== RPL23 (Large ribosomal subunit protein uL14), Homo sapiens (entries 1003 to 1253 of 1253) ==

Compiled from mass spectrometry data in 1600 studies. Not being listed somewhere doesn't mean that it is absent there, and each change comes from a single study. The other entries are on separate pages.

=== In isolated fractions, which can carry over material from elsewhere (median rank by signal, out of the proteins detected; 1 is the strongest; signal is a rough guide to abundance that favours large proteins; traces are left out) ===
* HEK293T cells, REEP5-positive ER membrane vesicles; #380 of 3700 (1 study)
* HEK293 cells, mitochondria; #360 of 3100 (6 studies, 270 to 460)
* HIPEC cells, extracellular vesicles; #310 of 2200 (1 study)
* HEK293 cells, exported nanoparticle-condensate complexes; #320 of 2500 (1 study)
* BJ fibroblasts, protein aggregates; #250 of 1500 (1 study)
* liver, RIPA-insoluble fraction; #260 of 1600 (1 study)
* T-47D cells, extracellular vesicles; #180 of 690 (1 study)
* MDA-MB-231 cells, extracellular vesicles; #300 of 2000 (4 studies, 270 to 330)
* stomach, ultrafiltrate below 10 kDa; #280 of 1700 (1 study)
* metastatic melanoma tissue, extracellular vesicles; #530 of 6000 (1 study)
* HCT116 cells, nucleoli; #210 of 970 (1 study)
* MOLM-14 cells, extracellular vesicles; #370 of 2800 (1 study)
* breast fibroblasts, extracellular vesicles; #240 of 1100 (1 study)
* HEK293T cells, mitochondria; #370 of 2800 (3 studies, 110 to 530)
* ARPE-19 cells, early endosomes; #360 of 2600 (1 study)
* breast cancer bone metastatic cells, Dact1 condensates; #230 of 1100 (1 study)
* cerebral cortex, microvessels; #550 of 6100 (1 study)
* fibroblasts, nucleus; #580 of 6600 (1 study)
* fibroblasts, nucleus (Homo sapiens with Murine respirovirus); #580 of 6600 (1 study)
* neuroblastoma xenograft, plasma membrane; #470 of 4300 (1 study)
* MCF10A cells, extracellular vesicles; #330 of 2100 (1 study)
* K562 cells, mitochondria insoluble fraction; #370 of 2700 (1 study)
* HEK293 cells, soluble fraction; #480 of 4300 (1 study)
* K562 cells, extracellular vesicles; #260 of 1200 (1 study)
* MIA PaCa-2 cells, membranes; #360 of 2300 (1 study)
* lung fibroblasts, extracellular matrix; #220 of 850 (1 study)
* C91/PL cells, virions (Homo sapiens with Human T-lymphotropic virus 1); #350 of 2100 (1 study)
* liver, low-speed pellet; #460 of 3600 (1 study)
* Jurkat cells, nucleus; #340 of 1900 (1 study)
* virions (Human betaherpesvirus 5 with Homo sapiens); #370 of 2300 (2 studies, 270 to 470)
* MDA-MB-231 cells, membranes; #520 of 4300 (1 study)
* OMM2.5 cells, extracellular vesicles; #320 of 1600 (1 study)
* HD-MB03 cells, nucleus; #370 of 2200 (1 study)
* 16HBE14o- cells, extracellular vesicles; #230 of 830 (1 study)
* endothelial cells, extracellular vesicles; #270 of 1100 (1 study)
* KG-1a cells, SMA-resistant membranes; #430 of 2700 (1 study)
* fibroblasts, mitochondria; #410 of 2300 (1 study)
* naive pluripotent stem cells, chromatin; #630 of 5600 (1 study)
* SU-DHL-5 cells, chromatin; #500 of 3400 (1 study)
* NCI-H358 cells in decellularized lung scaffold, extracellular matrix extract (Homo sapiens with Rattus norvegicus); #470 of 3000 (1 study)
* ascites, extracellular vesicles; #340 of 1500 (1 study)
* PC-3 cells, membranes; #600 of 4600 (1 study)
* umbilical vein endothelial cells, mitochondria; #480 of 2900 (1 study)
* SK-BR-3 cells, membranes; #440 of 2500 (1 study)
* MIA PaCa-2 cells, cell surface; #330 of 1300 (1 study)
* PANC-1 cells, extracellular vesicles; #450 of 2500 (1 study)
* MCF-7 cells, extracellular vesicles; #440 of 2400 (2 studies, 300 to 590)
* iPSC-derived astrocytes, extracellular vesicles; #550 of 3600 (1 study)
* HT-1197 cells, amyloid fraction; #350 of 1500 (1 study)
* kidney organoids, cellular fraction; #610 of 4100 (1 study)
* vascular smooth muscle cells, extracellular vesicles; #600 of 3900 (1 study)
* U937 cells, culture medium; #440 of 2100 (1 study)
* lung adenocarcinoma cell lines, membranes; #460 of 2200 (1 study)
* HEK293T cells, extracellular vesicles; #480 of 2300 (4 studies, 430 to 520)
* OE21 cells, culture medium; #350 of 1200 (1 study)
* MDA-MB-231 cells, sheddome supernatant; #450 of 2100 (1 study)
* HAP1 cells, mitochondria; #530 of 2700 (1 study)
* KM12L4a cells, culture medium; #540 of 2700 (1 study)
* PANC-1 cells, cell surface; #400 of 1400 (1 study)
* MEG-01 cells, secretome; #500 of 2300 (1 study)
* brain microvascular endothelial cells, extracellular vesicles; #490 of 2200 (2 studies, 410 to 580)
* RL95-2 cells, extracellular vesicles; #400 of 1400 (1 study)
* N/TERT keratinocytes, cell surface; #560 of 2800 (1 study)
* pancreatic cancer cell lines, culture medium; #690 of 4100 (1 study)
* ARPE-19 cells, late endosomes; #520 of 2400 (1 study)
* SiHa cells, cytoplasm; #500 of 2200 (1 study)
* LAPC-4 cells, extracellular vesicles; #810 of 5600 (1 study)
* fibroblasts, mitochondria-enriched membranes; #600 of 3100 (1 study)
* colorectal cancer cell lines, culture medium; #700 of 4100 (1 study)
* angular gyrus, Sarkosyl-soluble fraction; #720 of 4000 (1 study)
* HCT116 cells, culture medium; #560 of 2500 (1 study)
* liver, RIPA-soluble fraction; #540 of 2200 (1 study)
* HAP1 cells, nucleus; #560 of 2400 (1 study)
* Caco-2 cells, culture medium; #510 of 2000 (1 study)
* THP-1 cells, culture medium; #510 of 2000 (1 study)
* pancreatic stellate cells, cell surface; #480 of 1800 (1 study)
* HEK293T cells, gel filtration complex fractions; #460 of 1500 (1 study)
* U2OS cells, mitochondria-enriched membranes; #740 of 3900 (1 study)
* SW480 cells, culture medium; #860 of 5100 (1 study)
* lung cancer cell lines, culture medium; #780 of 4100 (1 study)
* pancreatic stellate cells, culture medium; #580 of 2100 (1 study)
* SHEP21N cells, membranes; #760 of 3200 (1 study)
* IMR-90 cells, soluble fraction; #1100 of 7100 (1 study)
* fibroblasts, cytosol; #1100 of 6100 (1 study)
* HEK293T cells, lysosomes; #720 of 2700 (1 study)
* trophectoderm stem cells, extracellular vesicles; #660 of 2300 (1 study)
* cancer-associated fibroblasts, culture medium; #900 of 4100 (1 study)
* fibroblasts, cytosol (Homo sapiens with Murine respirovirus); #1100 of 5900 (1 study)
* iPSC-derived cortical neurons, insoluble fraction; #840 of 3200 (1 study)
* K562 cells, NP-40-soluble fraction; #1100 of 5400 (1 study)
* bronchial epithelial cells, mucus; #1000 of 4000 (1 study)
* ASC52telo cells, extracellular vesicles; #1000 of 3700 (1 study)
* BEAS-2B cells, nucleus; #1100 of 3600 (1 study)
* Huh7 cells, cytoplasm; #1400 of 5700 (1 study)
* spinal cord, synaptoneurosomes; #1500 of 5500 (1 study)

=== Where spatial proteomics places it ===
* ribosome; Flp-In 293 cells, U2OS cells, SGBS adipocytes, THP-1 cells, iNeurons, CFBE41o- cells

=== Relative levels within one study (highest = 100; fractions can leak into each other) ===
* induced pluripotent stem cells 100, neural progenitor cells 57, cortical neurons 36
* EBV B lymphoblastoid cells cell surface 100, KOPN-8 cells cell surface 84, REH cells cell surface 82, RS4;11 cells cell surface 71, down to BV-173 cells cell surface 41
* SD-1 cells 100, SIG-M5 cells 87, OCI-AML5 cells 84, HEL92.1.7 cells 78, down to SET-2 cells 35
* PL45 cells 100, MIA PaCa-2 cells 83, Hs 766T cells 61, AsPC-1 cells 46
* PNT2 cells membranes 100, SK-BR-3 cells membranes 68, Caco-2 cells membranes 35
* fractions of trophectoderm stem cells: nanovesicles 100, whole 93, extracellular vesicles 33
* stromal vascular fraction 100, white adipose tissue 83, adipocytes 44
* HCT116 cells 100, RPE1 cells 77, U2OS cells 69, HEK293T cells 53
* SW1990 cells 100, HPAC cells 63, PANC-1 cells 59, AsPC-1 cells 57, down to MIA PaCa-2 cells 30
* pancreatic stellate cells 100, PANC-1 cells 38, PANC-1 and stellate cell co-culture 33
* bone marrow reticulocytes 100, reticulocytes 17
* fractions of MDA-MB-231 cells: small extracellular vesicles 100, blebbisomes 75, motile vesicles 58, large extracellular vesicles 37

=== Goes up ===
* PeS-9 (4 µM, 48 h) vs DMSO vehicle — human 22Rv1 prostate cancer cells — 1.5x (n=3)
* TGS1 knockdown vs control shRNA — human acute myeloid leukaemia cells — 1.6x (n=3)
* EBV infection (2 days) vs uninfected — primary B cells isolated from human peripheral blood and cultured — 1.7x (n=3)
* EBV infection (4 days) vs uninfected — primary B cells isolated from human peripheral blood and cultured — 1.6x (n=3)
* EBV infection (7 days) vs uninfected — primary B cells isolated from human peripheral blood and cultured — 1.6x (n=3)
* EBV infection (14 days) vs uninfected — primary B cells isolated from human peripheral blood and cultured — 1.4x (n=3)
* EBV infection (28 days) vs uninfected — primary B cells isolated from human peripheral blood and cultured — 1.3x (n=3)
* bone marrow (immature) reticulocytes vs circulating reticulocytes — human bone marrow reticulocytes vs human circulating reticulocytes isolated from peripheral blood — 5.1x (n=4)
* triple-negative breast tumor vs matched adjacent non-tumor tissue — surgically resected breast tissue from patients with triple-negative breast cancer — 1.7x (n=9)
* 48 h after BCR stimulation vs before stimulation — primary chronic lymphocytic leukemia B cells from peripheral blood of patients, cultured ex vivo — 1.7x (n=6)
* 96 h after BCR stimulation vs before stimulation — primary chronic lymphocytic leukemia B cells from peripheral blood of patients, cultured ex vivo — 2x (n=6)
* colon tumour vs non-tumour mucosa — extracellular vesicles isolated from the interstitium of human colon tissue — 2.4x (n=10)
* naive (passage 12 of conversion) vs primed hESCs — acid-extracted nuclear proteins from human H9 embryonic stem cells — 1.6x (n=4)
* HNF4A DNA-binding domain deletion vs wild type, at day 16 — immature hepatocytes (day 16 of differentiation) derived from human embryonic stem cells — 1.7x (n=4)
* 50 µM mitragynine (24 h) vs DMSO vehicle — human HT-29 colorectal adenocarcinoma cells — 1.5x (n=5)
* JC polyomavirus infection (day 14) vs mock infection — small extracellular vesicles from the supernatant of human iPSC-derived astrocytes — 1.7x (n=4)
* JC polyomavirus infection (day 21) vs mock infection — small extracellular vesicles from the supernatant of human iPSC-derived astrocytes — 1.6x (n=4)
* JC polyomavirus infection (day 28) vs mock infection — small extracellular vesicles from the supernatant of human iPSC-derived astrocytes — 2x (n=4)
* hepatocellular carcinoma vs intrahepatic cholangiocarcinoma on normal liver — fresh-frozen tumour tissue from patients with liver or bile duct cancers — 1.7x (n=6)
* classical Hodgkin lymphoma cells vs small lymphocytic lymphoma cells — laser-microdissected cells from FFPE lymph node tissue of a patient with composite lymphoma — 2.4x (n=4, technical repeats)
* formalin-fixed paraffin-embedded vs fresh frozen preservation — WHO grade I meningioma tumour tissue from patients — 3.6x (n=8)
* cisplatin-induced drug-resistant cells vs parental — single human PC3 prostate cancer cells — 2.4x (n=72)
* 48 h after enzymatic dissociation vs undissociated monolayer — human induced pluripotent stem cell-derived retinal pigment epithelium monolayers — 1.5x (n=3)
* formic acid vs water resuspension of the pellet — proteinase K-resistant amyloid-enriched pellet from human RT4 bladder cancer cells — 3.1x (n=3)
* type B3 thymoma vs type A thymoma — human thymus tissue — 2.2x (n=5)

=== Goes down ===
* term vs second trimester gestation — extracellular vesicles isolated from human amniotic fluid — 1.8x (n=6)
* SARS-CoV-2 infection vs mock — primary human brain astrocytes cultured from healthy cortical tissue — 1.3x (n=3)
* ARDS vs healthy control — sorted CD14++CD16- classical blood monocytes of adults — 3.2x (n=4)
* prototypic OROV BeAn infection vs mock — brain organoids derived from human induced pluripotent stem cells — 2.9x (n=3)
* novel reassortant OROV infection vs mock — brain organoids derived from human induced pluripotent stem cells — 2.3x (n=3)
* TWS119 (7 µmol/L) vs DMSO — chronically stimulated human primary CD8+ T cells expanded in culture — 2.4x (n=3)
* day 43 vs day 0 of differentiation — human cerebral organoids derived from stem cells — 1.7x (n=4)
* day 70 vs day 0 of differentiation — human cerebral organoids derived from stem cells — 2x (n=4)
* day 120 vs day 0 of differentiation — human cerebral organoids derived from stem cells — 1.9x (n=4)
* neurons vs neural progenitor cells — cortical neurons differentiated from human induced pluripotent stem cells vs neural progenitor cells differentiated from human induced pluripotent stem cells — 1.6x (n=6)
* cortical organoids (IDMA medium) vs undifferentiated iPSCs — 10-week cortical organoids differentiated from human induced pluripotent stem cells vs human induced pluripotent stem cells (UCLiOO017-A-1 line) — 2.2x (n=3)
* cortical organoids (BrainPhys medium) vs undifferentiated iPSCs — 10-week cortical organoids differentiated from human induced pluripotent stem cells vs human induced pluripotent stem cells (UCLiOO017-A-1 line) — 3.1x (n=3)
* FBL knockdown vs scrambled control, 96 h — cultured human cells — 1.4x (n=3)
* LIN28B siRNA vs non-targeting control siRNA — human Daoy medulloblastoma cells — 1.5x (n=3)
* 30 days of differentiation vs undifferentiated stem cells — human neocortex-derived neuroepithelial stem cell cultures — 1.7x (n=3)
* 90 days of differentiation vs undifferentiated stem cells — human neocortex-derived neuroepithelial stem cell cultures — 2.4x (n=3)
* 120 days of differentiation vs undifferentiated stem cells — human neocortex-derived neuroepithelial stem cell cultures — 2x (n=2)
* embryoid body differentiation vs undifferentiated stem cells — embryoid bodies differentiated from human HS980 embryonic stem cells vs human HS980 embryonic stem cells — 1.3x (n=3)
* neoplastic parenchyma vs histologically healthy acinar parenchyma — microdissected parenchymal regions of pancreas from pancreatic ductal adenocarcinoma patients — 2.8x (n=9)
* UVA irradiation (24 h) vs unirradiated — human HaCaT keratinocyte cell line — 2x (n=5)
* IL-1β vs vehicle control — culture medium of human HaCaT keratinocytes — 1.8x (n=5)
* heat shock vs control — crude chromatin fraction of human HEK293 cells — 1.9x (n=3)
* chronic heat stress 39 °C for 4 days vs 37 °C, Hsp90α knockout — human HEK293T cells — 1.5x (n=3)
* MG132 vs DMSO in complete medium — human HEK293T cells — 1.5x (n=4)
* 14 days on 2D polystyrene vs day 0 — CD34-positive hematopoietic stem cells from mobilized peripheral blood of healthy donors, expanded in vitro — 1.9x (n=4)
* high-dose deoxynivalenol vs DMSO vehicle — differentiated human HepaRG hepatocyte-like cells — 1.5x (n=4)
* day 12 of hepatogenic differentiation vs day 0 undifferentiated — human induced pluripotent stem cells undergoing hepatogenic differentiation — 2.3x (n=4)
* day 12 of HC3X differentiation vs day 0 undifferentiated — human induced pluripotent stem cells undergoing hepatogenic differentiation — 2.5x (n=4)
* day 20 of HC3X differentiation vs day 0 undifferentiated — human induced pluripotent stem cells undergoing hepatogenic differentiation — 2.6x (n=4)
* ionizing radiation-induced senescence vs proliferating cells — human hTERT RPE-1 retinal pigment epithelial cells — 1.6x (n=4)
* poliovirus (3 h) vs mock — polysomes isolated from human Huh7 cells — 1.8x (n=3)
* poliovirus (4 h) vs mock — polysomes isolated from human Huh7 cells — 1.6x (n=3)
* day 7 vs day 0 of differentiation — human imBMEP-A immortalized bone marrow erythroid progenitor cells — 2.5x (n=8)
* induced hepatocytes vs iPSCs, both control — induced hepatocytes differentiated from human iPSCs in culture vs human induced pluripotent stem cells — 1.6x (n=5)
* differentiation time point 10 vs time point 1 — human iPSC-derived NGN2-induced glutamatergic neurons — 2.1x (n=2)
* day 1 vs day 0 of neuronal differentiation — H9 human embryonic stem cells differentiating into induced neurons by NGN2 induction — 1.3x (n=2)
* day 2 vs day 0 of neuronal differentiation — H9 human embryonic stem cells differentiating into induced neurons by NGN2 induction — 1.5x (n=2)
* day 4 vs day 0 of neuronal differentiation — H9 human embryonic stem cells differentiating into induced neurons by NGN2 induction — 1.9x (n=2)
* day 6 vs day 0 of neuronal differentiation — H9 human embryonic stem cells differentiating into induced neurons by NGN2 induction — 2.1x (n=2); this study has 3 more such comparisons
* 9 days of differentiation vs undifferentiated iPSCs — human iPSC-derived NGN2-induced glial-free excitatory neurons (igNeurons) differentiated from iPSCs — 3.4x (n=3)
* day 40 neurons vs undifferentiated iPSCs — human iPSC-derived NGN2-induced glial-free excitatory neurons (igNeurons) differentiated from iPSCs — 5.9x (n=3)
* day 7 of neuronal induction vs undifferentiated iPSCs — human iPSC-derived cells carrying doxycycline-inducible NGN2, cultured feeder-free — 1.9x (n=3)
* day 14 of neuronal induction vs undifferentiated iPSCs — human iPSC-derived cells carrying doxycycline-inducible NGN2, cultured feeder-free — 1.7x (n=3)
* day 60 vs day 5 of maturation, cTnC D65A mutant — human iPSC-derived cardiomyocytes — 2.3x (n=3)
* day 7 of neuronal differentiation vs undifferentiated iPSCs — human KOLF2.1J iPSCs differentiated into neurons in culture — 1.8x (n=5)
* day 10 of neuronal differentiation vs undifferentiated iPSCs — human KOLF2.1J iPSCs differentiated into neurons in culture — 2.4x (n=5)
* day 14 of neuronal differentiation vs undifferentiated iPSCs — human KOLF2.1J iPSCs differentiated into neurons in culture — 3.4x (n=5)
* day 21 of neuronal differentiation vs undifferentiated iPSCs — human KOLF2.1J iPSCs differentiated into neurons in culture — 3x (n=5)
* day 28 of neuronal differentiation vs undifferentiated iPSCs — human KOLF2.1J iPSCs differentiated into neurons in culture — 3.5x (n=5)
* HSV-1 (MOI 0.1, 5 days) vs mock infection — human iPSC-derived (KOLF2.1J) neurons differentiated for 21 days — 1.5x (n=3)
* day 13 of differentiation vs day 0 iPSCs — human Ff-I01 iPSCs differentiated into hepatocyte-like cells in 2D culture — 1.4x (n=3)
* apical-out suspension culture vs Matrigel culture, both in differentiation medium for 6 days — human jejunal enteroids derived from adult stem cells — 2.3x (n=4)
* PMA vs untreated, in SNORD91A-inactivated cells — human K562 cells with SNORD91A gene inactivated — 1.5x (n=4)
* TGF-β1 (48 h) vs untreated — culture medium of human kidney PDGFRβ+ mesenchymal cells — 1.3x (n=3)
* day 15 of differentiation vs day 0, wild type — human LUHMES cells differentiated towards neurons in culture — 2.5x (n=3)
* fibrotic honeycomb airways vs non-fibrotic control airways — airway cells laser-microdissected from human lung tissue sections — 1.6x (n=6)
* co-culture with neural progenitor cells vs spheroids alone — human MCF-7 breast cancer cells FACS-sorted from 3D spheroids — 1.3x (n=4)
* NEDD4 siRNA knockdown vs control siRNA — human MDA-MB-231 breast cancer cells — 1.3x (n=3)
* palbociclib (7 days) vs DMSO, in serum-containing medium — human MDA-MB-231 breast cancer cells — 1.5x (n=2)
* palbociclib (7 days) vs DMSO, serum-free medium for the last 24 h — human MDA-MB-231 breast cancer cells — 1.3x (n=3)
* PMA vs untreated — human MO3.13 oligodendroglial cell line — 1.5x (n=3)
* 100 nM crenolanib vs DMSO control — extracellular vesicles secreted by human MOLM-14 acute myeloid leukemia cells — 1.5x (n=3)
* 10 nM crenolanib plus 50 nM HPI-1 vs DMSO control — extracellular vesicles secreted by human MOLM-14 acute myeloid leukemia cells — 1.5x (n=3)
* interferon gamma (M1 polarisation) vs M-CSF-only control — surface proteins of human monocyte-derived macrophages differentiated in culture from CD14+ blood monocytes — 1.9x (n=2)
* differentiation medium vs proliferation medium — immortalized human skeletal muscle cells (7304.1 line) in differentiation medium vs immortalized human skeletal muscle cells (7304.1 line) in proliferation medium — 1.7x (n=3)
* neural progenitor cells vs pluripotent stem cells — neural progenitor cells differentiated from human induced pluripotent stem cells vs human induced pluripotent stem cells — 1.7x (n=6)
* 3D neurosphere culture vs 2D monolayer culture — iPSC-derived neural stem cells from human donors — 1.4x (n=5)
* day 21 neural stem cells vs day 0 iPSCs — 3D neural stem cell spheroids derived from human SBAD2 iPSCs by neural induction vs human SBAD2 induced pluripotent stem cells — 2.3x (n=5)
* acinar cell carcinoma vs normal — formalin-fixed paraffin-embedded pancreas tissue from people — 1.5x (n=9)
* pancreatic ductal adenocarcinoma vs normal — formalin-fixed paraffin-embedded pancreas tissue from people — 3.3x (n=9)
* 5 uM brequinar (24 h) vs DMSO — human PaTu-8902 pancreatic cancer cells — 1.3x (n=3)
* 500 nM brequinar (7 days) vs DMSO — human PaTu-8902 pancreatic cancer cells — 1.7x (n=3)
* 5 uM brequinar (7 days) vs DMSO — human PaTu-8902 pancreatic cancer cells — 2.2x (n=3)
* 5 uM brequinar (24 h) vs DMSO — human PaTu-8988T pancreatic cancer cells — 1.4x (n=3)
* day 3 vs day 0 of neuronal induction, 2D culture — human ReNcell neural stem cells differentiated into neurons — 1.4x (n=2)
* day 8 vs day 0 of neuronal induction, 2D culture — human ReNcell neural stem cells differentiated into neurons — 1.7x (n=2)
* day 18 vs day 0 of neuronal induction, 2D culture — human ReNcell neural stem cells differentiated into neurons — 1.6x (n=2)
* differentiated vs undifferentiated, wild type — human SH-SY5Y neuroblastoma cells — 1.6x (n=3)
* retinoic acid then retinoic acid plus TPA in 10% FBS for 6 days vs undifferentiated — human SH-SY5Y neuroblastoma cells — 1.7x (n=3)
* retinoic acid then retinoic acid plus TPA in 3% FBS for 6 days vs undifferentiated — human SH-SY5Y neuroblastoma cells — 1.6x (n=3)
* 2 days after wounding vs 1 day after wounding — full-thickness skin biopsies from leg wounds of healthy older adults — 1.4x (n=14)
* periprosthetic joint infection vs non-infectious arthroplasty failure — sonicate fluid from arthroplasty components removed at revision surgery from people — 1.7x (n=24)
* 8 days vs 0 min of differentiation — human pluripotent stem cells differentiating into cerebral organoids — 1.4x (n=4)
* FB23-2 (8 µM, 24 h) vs DMSO — patient-derived SU-DIPGXIII diffuse midline glioma cells — 1.6x (n=3)
* postoperative leakage vs no leakage, day 3 after surgery — postoperative abdominal drain fluid from patients after pancreatic surgery — 1.8x (n=14)
* oxaliplatin vs untreated, both with scramble siRNA — human SW620 colorectal cancer cells — 2.5x (n=3)
* oxaliplatin vs untreated, both with OGT knockdown — human SW620 colorectal cancer cells — 2.8x (n=3)
* DON plus prostratin vs untreated — human U1 promonocytic cells latently infected with HIV-1 — 1.3x (n=3)

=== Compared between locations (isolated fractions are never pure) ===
* primary adipocytes vs stromal vascular fraction — Homo sapiens — 1.9x lower (n=7)
* EV-rich SEC fraction vs bulk protein SEC fraction — Homo sapiens ascites — 7.1x higher (n=12)
* density fraction 8 vs fraction 1 — extracellular vesicles isolated by density gradient from postmortem brain tissue of individuals with Alzheimer's disease — 3x higher (n=5)
* P1 subpopulation vs unfractionated bulk sEVs — Homo sapiens cardiac progenitor cells extracellular vesicles — 1.8x lower (n=4)
* P1 vs P2 subpopulation — small extracellular vesicles from human cardiac progenitor cell cultures, SEC-separated — 1.7x lower (n=4)
* nucleus vs cytosol, resting cells — Homo sapiens CD4+ T cells — 2.8x lower (n=3)
* membrane/organelle fraction vs cytosol, resting cells — Homo sapiens CD4+ T cells — 2.8x lower (n=3)
* nucleus vs cytoplasm in mock-infected cells — Homo sapiens cultured cells — 3.2x higher (n=4)
* supermeres vs extracellular vesicle pellet, 2D culture — conditioned medium of human DiFi colorectal cancer cells — quantified only in EV pellet 2D (n=3)
* supermeres vs extracellular vesicle pellet, 3D culture — conditioned medium of human DiFi colorectal cancer cells — quantified only in EV pellet 3D (n=3)
* nuclear vs cytoplasmic fraction, mock-infected — Homo sapiens foreskin fibroblasts — 1.7x higher (n=3)
* nuclear fraction vs cytoplasmic fraction — Homo sapiens HEK293F cells — 1.6x lower (n=4)
* 30,000 g pellet vs 10,000 g pellet — extracellular vesicles from conditioned medium of human Jurkat cells — 3.1x lower (n=3)
* 100,000 g pellet vs 10,000 g pellet — extracellular vesicles from conditioned medium of human Jurkat cells — 3.1x lower (n=3)
* KURAMOCHI vs NIHOVCAR3 cells — Homo sapiens — 1.5x lower (n=6)
* low-density vs normal-density neutrophils, both from G-CSF-treated donors — Homo sapiens — 4.7x higher (n=6)
* low-density vs normal-density neutrophils, both after surgery — Homo sapiens — 7x higher (n=4)
* MoVes vs small EVs — extracellular vesicles from human MDA-MB-231 breast cancer cells — 1.7x lower (n=3)
* islets vs exocrine tissue, non-pregnant — Homo sapiens — 2.2x lower (n=6)
* stroma vs tumor epithelium — Homo sapiens — 1.7x lower (n=15)
* skull vs vertebra — Homo sapiens — 1.6x lower (n=15)
* small extracellular vesicles vs cell lysate — human SW480 colorectal cancer cells — 9.9x lower (n=3)
* large extracellular vesicles vs cell lysate — human SW480 colorectal cancer cells — 4.6x lower (n=3)
* large extracellular vesicles vs cell lysate — human SW620 colorectal cancer cells — 6x lower (n=3)
* extracellular vesicles vs whole cell lysate — Homo sapiens trophectoderm stem cells — 2.2x lower (n=6)

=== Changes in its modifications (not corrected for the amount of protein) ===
* S17 phosphorylation (P62829): 10% serum (10 min) vs untreated — human cardiac myocytes (HCM) in culture — 4.3x lower (n=4)
* S41 phosphorylation (P62829): DYRK1B-SFB overexpression (doxycycline, 36 h) vs DYRK1B control line — human RPE1 epithelial cells — 2.3x higher (n=2)
* S41 phosphorylation (P62829): DYRK1A(WT)-SFB overexpression vs parental — human RPE-1 retinal pigment epithelial cells — 1.6x lower (n=4)
* S41 phosphorylation (P62829): kinase-dead DYRK1A(K188R)-SFB vs wild-type DYRK1A-SFB overexpression — human RPE-1 retinal pigment epithelial cells — 1.4x higher (n=4)
* Y38 phosphotyrosine (P62829): ETC-159 (56 h) vs vehicle — orthotopic xenograft tumours of human HPAF-II pancreatic cancer cells in NSG mice — 1.5x lower (n=5)